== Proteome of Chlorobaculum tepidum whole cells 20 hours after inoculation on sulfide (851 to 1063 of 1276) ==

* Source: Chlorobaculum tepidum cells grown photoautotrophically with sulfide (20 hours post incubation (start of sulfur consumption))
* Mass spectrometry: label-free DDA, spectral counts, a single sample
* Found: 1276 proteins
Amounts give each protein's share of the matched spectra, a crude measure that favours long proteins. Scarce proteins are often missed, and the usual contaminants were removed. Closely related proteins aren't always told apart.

* ATP-dependent RecD2 DNA helicase (recD2) — 0.024%
* Hydroxyacylglutathione hydrolase, putative (CT2045) — 0.024%
* Lysophospholipase L2, putative (CT2271) — 0.024%
* UDP-N-acetylglucosamine--N-acetylmuramyl-(pentapeptide) pyrophosphoryl-undecaprenol N-acetylglucosamine transferase (murG) — 0.024%
* C-type cytochrome, putative (CT2026) — 0.024%
* Photosystem P840 reaction center iron-sulfur protein (pscB) — 0.024%
* tRNA-dihydrouridine synthase (CT1929) — 0.024%
* TIGR00282 family metallophosphoesterase (CT0357) — 0.024%
* Ribonuclease 3 (rnc) — 0.024%
* ABC transporter, ATP-binding protein CydD (cydD) — 0.024%
* tRNA dimethylallyltransferase (miaA) — 0.024%
* Glycosyltransferase (CT1415) — 0.024%
* Sigma-54-dependent transcriptional regulator (CT1497) — 0.024%
* Probable potassium transport system protein Kup (kup) — 0.024%
* DNA repair protein RecN (recN) — 0.024%
* ABC transporter, ATP-binding protein (CT1303) — 0.024%
* Dodecin (CT2229) — 0.024%
* Pentapeptide repeat family protein (CT1045) — 0.024%
* Response regulator (CT2061) — 0.024%
* precorrin-2 dehydrogenase (CT2239) — 0.024%
* Putative ABC transporter ATP-binding protein CT0391 (CT0391) — 0.024%
* GTP 3',8-cyclase (moaA) — 0.024%
* Glucose-1-phosphate thymidylyltransferase, putative (CT0727) — 0.024%
* ADP-L-glycero-D-manno-heptose-6-epimerase (rfaD) — 0.024%
* Protochlorophyllide oxidoreductase (CT1483) — 0.021%
* Bifunctional ligase/repressor BirA (birA) — 0.021%
* DUF4352 domain-containing protein (CT1966) — 0.021%
* CRISPR-associated protein, CT1973 family (CT1973) — 0.021%
* Chemotaxis methyl-accepting receptor HlyB-like 4HB MCP domain-containing protein (CT1401) — 0.021%
* Transferase (CT1566) — 0.021%
* Transcriptional regulator (CT1002) — 0.021%
* Uncharacterized protein (CT1012) — 0.021%
* ResB-like domain-containing protein (CT1560) — 0.021%
* Uncharacterized protein (CT1482) — 0.021%
* Glycosyltransferase (CT0344) — 0.021%
* Holliday junction branch migration complex subunit RuvA (ruvA) — 0.021%
* Exopolyphosphatase, putative (CT0099) — 0.021%
* PAS domain-containing protein (CT2071) — 0.021%
* Thiamine-monophosphate kinase (thiL) — 0.021%
* Dephospho-CoA kinase (coaE) — 0.021%
* Thiamine-phosphate synthase (thiE) — 0.021%
* Peptide ABC transporter, ATP-binding protein (CT0655) — 0.021%
* Hydrolase, isochorismatase family (CT1677) — 0.021%
* Phosphoribosylformylglycinamidine synthase subunit PurS (purS) — 0.021%
* Phytoene desaturase (CT1386) — 0.021%
* Uncharacterized protein (CT0059) — 0.021%
* Outer membrane lipoprotein Blc (CT1096) — 0.021%
* Uncharacterized protein (CT1429) — 0.021%
* NADPH-dependent 7-cyano-7-deazaguanine reductase (queF) — 0.021%
* Glycosyl transferase (CT2209) — 0.021%
* DUF452 family protein (CT0050) — 0.021%
* arsenite-transporting ATPase (CT0116) — 0.021%
* Biosynthetic peptidoglycan transglycosylase (mtgA) — 0.021%
* Exodeoxyribonuclease 7 large subunit (xseA) — 0.021%
* Hydrogenase/sulfur reductase, delta subunit (hydD) — 0.021%
* TPM domain-containing protein (CT1790) — 0.021%
* Cell division protein FtsX (CT0315) — 0.021%
* Uncharacterized protein (CT0487) — 0.021%
* tRNA(Ile)-lysidine synthase (tilS) — 0.021%
* Uncharacterized protein (CT1410) — 0.021%
* MoaA/nifB/pqqE family protein (CT1749) — 0.021%
* DsrN protein (dsrN) — 0.021%
* Riboflavin biosynthesis protein RibD (ribD) — 0.021%
* Dihydrolipoamide acetyltransferase, putative (CT0524) — 0.021%
* Divinyl chlorophyllide a 8-vinyl-reductase, chloroplastic (CT1063) — 0.021%
* SpoU rRNA methylase family protein (CT1888) — 0.021%
* Nitroreductase family protein (CT1150) — 0.021%
* SPOR domain-containing protein (CT1496) — 0.021%
* Uncharacterized protein (CT1924) — 0.021%
* 2-amino-4-hydroxy-6-hydroxymethyldihydropteridine pyrophosphokinase (folK) — 0.021%
* NurA domain-containing protein (CT1914) — 0.021%
* Ribosomal RNA small subunit methyltransferase A (rsmA) — 0.021%
* Biotin carboxyl carrier protein of acetyl-CoA carboxylase (accB) — 0.021%
* AslB/AtsB family protein (CT0792) — 0.021%
* ATPase, ParA family (CT0883) — 0.021%
* Endolytic murein transglycosylase (mltG) — 0.021%
* Cyclase family protein (CT2269) — 0.021%
* Heptosyltransferase (CT0221) — 0.021%
* Acylneuraminate cytidylyltransferase (neuA) — 0.021%
* Metallo-beta-lactamase superfamily protein (CT0598) — 0.021%
* Muramoyltetrapeptide carboxypeptidase, putative (CT2236) — 0.021%
* Phenylacetate-coenzyme A ligase (paaK) — 0.021%
* Prephenate dehydrogenase (tyrA) — 0.021%
* FtsQ protein, putative (CT0032) — 0.021%
* Glutamine amidotransferase, class I (CT0512) — 0.021%
* Formyltetrahydrofolate deformylase (purU) — 0.021%
* Deoxyribodipyrimidine photo-lyase (phr) — 0.021%
* GTPase Era (era) — 0.021%
* DNA repair protein RadA (radA) — 0.021%
* UPF0251 protein CT1277 (CT1277) — 0.021%
* Aspartate 1-decarboxylase (panD) — 0.021%
* DUF2141 domain-containing protein (CT1218) — 0.021%
* Alcohol dehydrogenase, iron-containing (CT0951) — 0.021%
* Translation initiation factor IF-1 (infA) — 0.021%
* Glycosyl transferase (CT0226) — 0.021%
* Small ribosomal subunit biogenesis GTPase RsgA (rsgA) — 0.021%
* Replication-associated recombination protein A (CT0757) — 0.021%
* Uncharacterized protein (CT0118) — 0.021%
* CRISPR-associated protein, CT1974 family (CT1974) — 0.021%
* Thiol peroxidase (tpx) — 0.021%
* Ammonium transporter (amt-3) — 0.018%
* DUF883 domain-containing protein (CT1767) — 0.018%
* ROK family protein (CT0008) — 0.018%
* Replication restart protein PriA (priA) — 0.018%
* 3-beta hydroxysteroid dehydrogenase/isomerase family protein (CT1037) — 0.018%
* Phospholipase C/D domain-containing protein (CT0571) — 0.018%
* Carbon-nitrogen hydrolase family protein (CT1494) — 0.018%
* Chlorosome envelope protein B (csmB) — 0.018%
* DUF2723 domain-containing protein (CT2009) — 0.018%
* SpoU rRNA methylase family protein (CT1627) — 0.018%
* Glycerophosphoryl diester phosphodiesterase (ugpQ) — 0.018%
* DNA-directed RNA polymerase subunit omega (CT0248) — 0.018%
* tRNA-2-methylthio-N(6)-dimethylallyladenosine synthase (miaB) — 0.018%
* TPR domain protein (CT0764) — 0.018%
* Endoribonuclease L-PSP/chorismate mutase-like domain-containing protein (CT1173) — 0.018%
* tRNA pseudouridine synthase B (truB) — 0.018%
* DUF1343 domain-containing protein (CT2057) — 0.018%
* Alcohol dehydrogenase, zinc-containing (CT1275) — 0.018%
* Alanine racemase (alr) — 0.018%
* Metal-binding protein (CT1336) — 0.018%
* Esterase (CT1208) — 0.018%
* Xylose isomerase-like TIM barrel domain-containing protein (CT0944) — 0.018%
* ABC transporter, ATP-binding protein (CT1197.1) — 0.018%
* NAD(P)-binding domain-containing protein (CT2065) — 0.018%
* o-succinylbenzoate synthase (menC) — 0.018%
* ATP-dependent DNA helicase RecG (recG) — 0.018%
* Calcineurin-like phosphoesterase domain-containing protein (CT1989) — 0.018%
* ABC transporter, ATP-binding protein (CT1501) — 0.018%
* Uncharacterized protein (CT2246) — 0.018%
* Lycopene cyclase, putative (CT0180) — 0.018%
* Helix-turn-helix protein, CopG family (CT0820) — 0.018%
* Uncharacterized protein (CT1711) — 0.018%
* Iron compound ABC transporter, ATP-binding protein (CT0943) — 0.018%
* Aminoglycoside phosphotransferase domain-containing protein (CT0831) — 0.018%
* CRISPR-associated helicase Cas3 (CT1971) — 0.018%
* Deoxycytidylate deaminase, putative (CT0746) — 0.018%
* Glycosyl transferase (CT0919) — 0.018%
* Glycosyl transferase (CT0216) — 0.018%
* UDP-N-acetylmuramoyl-L-alanyl-D-glutamate--2,6-diaminopimelate ligase (murE) — 0.018%
* PSP1 C-terminal domain-containing protein (CT0968) — 0.018%
* Secondary thiamine-phosphate synthase enzyme (CT0339) — 0.018%
* Biotin synthase (bioB) — 0.018%
* Succinate/fumarate oxidoreductase, putative (CT2040) — 0.018%
* tRNA N6-adenosine threonylcarbamoyltransferase (tsaD) — 0.018%
* UDP-N-acetylenolpyruvoylglucosamine reductase (murB) — 0.018%
* Uncharacterized protein (CT0222) — 0.018%
* CinA-like protein (CT2029) — 0.018%
* ABC transporter, periplasmic substrate-binding protein (CT0930) — 0.018%
* 1-deoxy-D-xylulose-5-phosphate synthase (dxs) — 0.018%
* Carotenoid isomerase, putative (CT0649) — 0.018%
* succinate dehydrogenase (sdhA) — 0.018%
* UPF0324 membrane protein CT0845 (CT0845) — 0.018%
* Multidrug resistance protein MdtA-like C-terminal permuted SH3 domain-containing protein (CT2048) — 0.018%
* ABC transporter, ATP-binding protein (CT2105) — 0.018%
* Calcineurin-like phosphoesterase domain-containing protein (CT1595) — 0.018%
* Calcium/calmodulin-dependent protein kinase II association-domain domain-containing protein (CT1354) — 0.018%
* Shikimate kinase (aroK) — 0.018%
* MiaB-like tRNA modifying enzyme (CT0291.1) — 0.018%
* Uncharacterized protein (CT1346) — 0.018%
* Acetate kinase (ackA) — 0.018%
* TonB C-terminal domain-containing protein (CT0635) — 0.018%
* 2-C-methyl-D-erythritol 2,4-cyclodiphosphate synthase (ispF) — 0.018%
* DUF4295 domain-containing protein (CT1041) — 0.018%
* Manganese-dependent ADP-ribose/CDP-alcohol diphosphatase (CT2092) — 0.018%
* Aminotransferase (aspC-2) — 0.018%
* RNA polymerase sigma factor (CT0278) — 0.018%
* Dihydroorotate dehydrogenase (pyrDI) — 0.018%
* Precorrin-6y c5,15-methyltransferase, decarboxylating (cbiET) — 0.018%
* uroporphyrinogen-III C-methyltransferase (cobA) — 0.018%
* Sec-independent protein translocase protein TatA (tatA) — 0.018%
* Methyltransferase, putative (CT0890) — 0.018%
* DUF1318 domain-containing protein (CT1722) — 0.018%
* Peptidase M23 (CT0557) — 0.018%
* Bacteriochlorophyll c synthase (bchK) — 0.018%
* Inositol-1-monophosphatase (suhB) — 0.018%
* Phosphate acetyl/butyryltransferase family protein (CT1085) — 0.018%
* Uncharacterized protein (CT2101) — 0.018%
* 3-oxoadipate enol-lactonase, putative (CT1908) — 0.018%
* CzcB-like barrel-sandwich hybrid domain-containing protein (CT0377) — 0.018%
* Orotate phosphoribosyltransferase (pyrE) — 0.015%
* Type-4 uracil-DNA glycosylase (CT0206) — 0.015%
* Oxidoreductase, short-chain dehydrogenase/reductase family (CT2085) — 0.015%
* MOSC domain-containing protein (CT1334) — 0.015%
* VWFA domain-containing protein (CT2279) — 0.015%
* START domain-containing protein (CT1169) — 0.015%
* ACT domain-containing protein (CT0111) — 0.015%
* Cyclopropane-fatty-acyl-phospholipid synthase (cfa2) — 0.015%
* Outer surface protein, putative (CT2144) — 0.015%
* Nuclease SbcCD subunit D (sbcD) — 0.015%
* Sodium:alanine symporter family protein (CT0822) — 0.015%
* Hydrolase, alpha/beta hydrolase fold family (CT0947) — 0.015%
* DUF1232 domain-containing protein (CT2220) — 0.015%
* Ric1 protein (CT0081) — 0.015%
* CoA-binding domain-containing protein (CT1344) — 0.015%
* UDP-N-acetyl glucosamine 2-epimerase (CT1154) — 0.015%
* NifU protein, putative (CT1786) — 0.015%
* DUF4905 domain-containing protein (CT1636) — 0.015%
* Trans-sulfuration enzyme family protein (CT0701) — 0.015%
* LPS export ABC transporter periplasmic protein LptC (CT0253) — 0.015%
* DUF4177 domain-containing protein (CT0485) — 0.015%
* dTDP-4-dehydrorhamnose 3,5-epimerase (rfbC) — 0.015%
* Zinc metalloendopeptidase (CT0558) — 0.015%
* Drug resistance protein, putative (CT0992) — 0.015%
* DUF4160 domain-containing protein (CT1927) — 0.015%
* Rhodanese domain-containing protein (CT0843) — 0.015%
* Chlorosome envelope protein D (csmD) — 0.015%
* Biopolymer transporter ExbD (CT1584) — 0.015%
* Rubrerythrin family protein (CT0830) — 0.015%
* Bacteriochlorophyll synthase, 34 kDa subunit (bchG) — 0.015%
* Type III pantothenate kinase (coaX) — 0.015%
* Cytochrome c, putative (CT1704) — 0.015%
* Helix-turn-helix type 11 domain-containing protein (CT1067) — 0.015%
* Tetratricopeptide repeat protein (CT0071) — 0.015%